Zadh2, Prostaglandin reductase 3 in Mesocricetus auratus [A0A1U7QG90]

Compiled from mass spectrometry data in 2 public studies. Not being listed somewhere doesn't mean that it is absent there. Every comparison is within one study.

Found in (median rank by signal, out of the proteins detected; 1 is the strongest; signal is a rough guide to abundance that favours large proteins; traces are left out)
- BHK-21 cells — rank 1100 of 7000 (1 study)
- inferior colliculus — rank 2900 of 5000 (1 study)

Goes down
- 4 °C cold exposure vs 37 °C, in hamster BHK-21 fibroblast cells: 1.3× (n=4)